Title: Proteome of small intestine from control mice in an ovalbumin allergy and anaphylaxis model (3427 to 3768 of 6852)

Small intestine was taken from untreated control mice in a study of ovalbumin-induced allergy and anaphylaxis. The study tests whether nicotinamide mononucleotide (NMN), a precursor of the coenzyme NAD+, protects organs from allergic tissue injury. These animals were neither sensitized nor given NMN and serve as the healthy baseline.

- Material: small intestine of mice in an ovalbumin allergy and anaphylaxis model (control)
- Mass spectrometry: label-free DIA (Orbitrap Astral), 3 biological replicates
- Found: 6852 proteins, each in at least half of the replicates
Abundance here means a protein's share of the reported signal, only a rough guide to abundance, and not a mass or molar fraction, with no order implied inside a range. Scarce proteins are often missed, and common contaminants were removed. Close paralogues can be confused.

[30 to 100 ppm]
Gene,Accession
Aarsd1,Q3THG9
Abhd4,Q8VD66
Acsl6,Q91WC3
Actr10,Q9QZB7
Adgre5,Q9Z0M6
Adgrg7,Q8BM96
Adi1,Q99JT9
Adpgk,Q8VDL4
Agmo,Q8BS35
Aida,Q8C4Q6
Akap13,E9Q394
Akap8,Q9DBR0
Akap9,Q70FJ1
Alg1,Q921Q3
Ambp,Q07456
Ammecr1l,Q8JZZ6
Ankib1,Q6ZPS6
Ankrd28,Q505D1
Ankrd44,B2RXR6
Araf,P04627
Arhgef18,Q6P9R4
Arhgef4,Q7TNR9
Arsa,P50428
Art3,Q8R2G4
Ash2l,Q91X20
Atp8a1,P70704
B3gnt3,Q5JCS9
Babam1,Q3UI43
Babam2,Q8K3W0
Bcas2,Q9D287
Bckdk,O55028
Bcl2l13,P59017
Bcl2l14,Q9CPT0
Bcs1l,Q9CZP5
Bloc1s5,Q8R015
Brcc3,P46737
Btd,Q8CIF4
Bysl,O54825
C1qb,P14106
C5,P06684
Cacna2d1,O08532
Carmil1,Q6EDY6
Cbl,P22682
Ccz1,Q8C1Y8
Cd2bp2,Q9CWK3
Cdc5l,Q6A068
Cdhr5,Q8VHF2
Cdk18,Q04899
Cdk2,P97377
Cel,Q64285
Cers5,Q9D6K9
Cfi,Q61129
Chchd2,Q9D1L0
Chgb,P16014
Chmp5,Q9D7S9
Clip2,Q9Z0H8
Clns1a,Q61189
Clps,Q9CQC2
Clu,Q06890
Cmtm6,Q9CZ69
Cnot11,Q9CWN7
Cnot9,Q9JKY0
Cog5,Q8C0L8
Commd6,Q3V4B5
Cox15,Q8BJ03
Cpd,O89001
Cpe,Q00493
Cpsf4,Q8BQZ5
Csrp2,P97314
Ctbp2,P56546
Ctnnbl1,Q9CWL8
Ctsf,Q9R013
Cul4a,Q3TCH7
Cwh43,Q91YL7
Cyth1,Q9QX11
Dab1,P97318
Dapk3,O54784
Dcaf7,P61963
Dcp1a,Q91YD3
Dctn4,Q8CBY8
Defa17,Q64016
Dennd3,A2RT67
Dhdh,Q9DBB8
Dhx36,Q8VHK9
Dnajb12,Q9QYI4
Dnajc10,Q9DC23
Dnase1,P49183
Dpp7,Q9ET22
Dpp8,Q80YA7
Dynlt1,P51807
Ece1,Q4PZA2
Edc4,Q3UJB9
Eef1e1,Q9D1M4
Eipr1,Q8K0G5
Epb41l5,Q8BGS1
Ephb2,P54763
Epn1,Q80VP1
Eral1,Q9CZU4
Ergic2,Q9CR89
Esam,Q925F2
F13a1,Q8BH61
Fah,P35505
Faim,Q9WUD8
Fastkd2,Q922E6
Fcho2,Q3UQN2
Fhip2a,Q8CDM8
Filip1l,Q6P6L0
Fip1l1,Q9D824
Fmr1,P35922
Fnbp1,Q80TY0
Frk,Q922K9
Fundc2,Q9D6K8
Fxn,O35943
Gaa,P70699
Gal3st2,Q6XQH0
Galnt10,Q6P9S7
Galnt5,Q8C102
Gbe1,Q9D6Y9
Gbp7,Q91Z40
Gdpd2,Q9ESM6
Guca2b,O09051
Gys1,Q9Z1E4
H2-Q10,P01898
H2-T23,P06339
Hdac2,P70288
Heatr5b,Q8C547
Herc4,Q6PAV2
Hrg,Q9ESB3
Hspb8,Q9JK92
Hspbp1,Q99P31
Igbp1,Q61249
Igkv12-41,P01635
Igtp,Q9DCE9
Il1rap,Q61730
Inpp5a,Q7TNC9
Ints5,Q8CHT3
Itgam,P05555
Kdm3b,Q6ZPY7
Keap1,Q9Z2X8
Kyat1,Q8BTY1
Kyat3,Q71RI9
Lactb,Q9EP89
Lancl2,Q9JJK2
Lemd2,Q6DVA0
Letmd1,Q924L1
Lrch1,P62046
Luzp1,Q8R4U7
Ly6c1,P0CW02
Macroh2a2,Q8CCK0
Magi1,Q6RHR9
Maip1,Q8BHE8
Man1a2,P39098
Map2k6,P70236
Mapkapk5,O54992
Mavs,Q8VCF0
Mcee,Q9D1I5
Meak7,Q8K0P3
Met,P16056
Mettl1,Q9Z120
Mgat1,P27808
Mgat2,Q921V5
Mgat4a,Q812G0
Mmaa,Q8C7H1
Mpst,Q99J99
Mrc1,Q61830
Mrpl27,Q99N92
Mrpl30,Q9D7N6
Mrpl57,Q9CQF8
Mrps14,Q9CR88
Msrb3,Q8BU85
Mtif2,Q91YJ5
Mtor,Q9JLN9
Nanp,Q9CPT3
Nckap1l,Q8K1X4
Nelfcd,Q922L6
Neu1,O35657
Nfia,Q02780
Nfs1,Q9Z1J3
Nkrf,Q8BY02
Nme3,Q9WV85
Nr3c1,P06537
Nrm,Q8VC65
Nudt14,Q9D142
Nudt3,Q9JI46
Nup107,Q8BH74
Nup37,Q9CWU9
Nup58,Q8R332
Os9,Q8K2C7
P18528,P18528
P2rx4,Q9JJX6
Papola,Q61183
Pde6d,O55057
Pdlim2,Q8R1G6
Pdp2,Q504M2
Pds5b,Q4VA53
Pecam1,Q08481
Pecr,Q99MZ7
Pelp1,Q9DBD5
Pfkfb2,P70265
Pik3r1,P26450
Pip4k2c,Q91XU3
Pkd2,O35245
Plbd2,Q3TCN2
Pld3,O35405
Pld4,Q8BG07
Plekhb2,Q9QZC7
Pltp,P55065
Pnpla2,Q8BJ56
Pofut2,Q8VHI3
Polr1a,O35134
Polr2d,Q9D7M8
Polr2e,Q80UW8
Polr2g,P62488
Polr2h,Q923G2
Polr3b,P59470
Ppil4,Q9CXG3
Ppl,Q9R269
Ppp1r14a,Q91VC7
Ppp2r5e,Q61151
Ppp4r2,Q0VGB7
Psmf1,Q8BHL8
Pspc1,Q8R326
Psph,Q99LS3
Ptdss1,Q99LH2
Ptk2,P34152
Ptk7,Q8BKG3
Ptp4a2,O70274
Ptpmt1,Q66GT5
Qtrt1,Q9JMA2
Rab27a,Q9ERI2
Rab3gap1,Q80UJ7
Rab43,Q8CG50
Rab9a,Q9R0M6
Rac2,Q05144
Rad23a,P54726
Rad50,P70388
Ranbp3,Q9CT10
Ranbp9,P69566
Rap2c,Q8BU31
Rbm14,Q8C2Q3
Rbm17,Q8JZX4
Rbp1,Q00915
Rbpms,Q9WVB0
Rcn2,Q8BP92
Rcn3,Q8BH97
Rdh13,Q8CEE7
Relch,Q148V7
Rep15,Q9D7T1
Retreg3,Q9CQV4
Ripk1,Q60855
Rmdn1,Q9DCV4
Rnaseh2a,Q9CWY8
Rnasel,Q05921
Rnaset2a/Rnaset2b,C0HKG5
Rnf121,Q8R1Z9
Rnf126,Q91YL2
Rnf7,Q9WTZ1
Rock1,P70335
Rpap3,Q9D706
Rpl7l1,Q9D8M4
Rpp30,O88796
Rrm2,P11157
Rufy1,Q8BIJ7
Sarnp,Q9D1J3
Scfd2,Q8BTY8
Scn7a,B1AYL1
Sdhaf2,Q8C6I2
Septin8,Q8CHH9
Serpina6,Q06770
Sf3a2,Q62203
Shoc2,O88520
Slc35b1,P97858
Slc35b2,Q91ZN5
Slc35b3,Q922Q5
Slc43a3,A2AVZ9
Slc50a1,Q9CXK4
Smarcd1,Q61466
Smarcd2,Q99JR8
Smdt1,Q9DB10
Smpd3,Q9JJY3
Snx18,Q91ZR2
Snx4,Q91YJ2
Snx7,Q9CY18
Sp100,O35892
Sparc,P07214
Specc1,Q5SXY1
Sphk2,Q9JIA7
Sptb,P15508
Srp9,P49962
Stk25,Q9Z2W1
Sun2,Q8BJS4
Supt6h,Q62383
Taok3,Q8BYC6
Tbc1d10b,Q8BHL3
Tbc1d13,Q8R3D1
Tex2,Q6ZPJ0
Thbd,P15306
Themis2,Q91YX0
Thoc6,Q5U4D9
Timm21,Q8CCM6
Tle3,Q08122
Tle4,Q62441
Tlr9,Q9EQU3
Tmcc3,Q8R310
Tmem30a,Q8VEK0
Tmem86b,Q497J1
Tmem87a,Q8BXN9
Tmt1b,Q9DD20
Tom1l1,Q923U0
Tprkb,Q8QZZ7
Trappc10,Q3TLI0
Trappc13,Q3TIR1
Trappc2l,Q9JME7
Trim25,Q61510
Trmt2a,Q8BNV1
Trmt61a,Q80XC2
Trrap,Q80YV3
Tspan15,F7BWT7
Tubgcp4,Q9D4F8
Txnl4a,P83877
Tyk2,Q9R117
Uba5,Q8VE47
Ubac2,Q8R1K1
Ubxn4,Q8VCH8
Uqcc1,Q9CWU6
Utp20,Q5XG71
Vars2,Q3U2A8
Vps28,Q9D1C8
Vps53,Q8CCB4
Vps8,Q0P5W1
Vwa1,Q8R2Z5
Washc5,Q8C2E7
Wipi2,Q80W47
Xpo5,Q924C1
Ybx3,Q9JKB3
Yif1a,Q91XB7
Zc3h13,E9Q784
Zc3h15,Q3TIV5
Znf583,Q3V080

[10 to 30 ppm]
Gene name,Accession
Afg1l,Q3V384
Lpcat2,Q8BYI6
Rpf2,Q9JJ80